Val-Leu-Lys

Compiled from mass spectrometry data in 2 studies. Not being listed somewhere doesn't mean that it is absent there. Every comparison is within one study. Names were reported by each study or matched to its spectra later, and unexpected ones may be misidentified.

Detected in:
* cecal contents (Mus musculus) [1 study]
* cecal contents (Mus musculus with Eggerthella lenta) [1 study]
* large intestine contents (Mus musculus) [1 study]
* large intestine contents (Mus musculus with Eggerthella lenta) [1 study]
* small intestine contents (Mus musculus) [1 study]
* small intestine contents (Mus musculus with Eggerthella lenta) [1 study]
* heart (Mus musculus) [1 study]
* kidney (Mus musculus) [1 study]
* liver (Mus musculus) [1 study]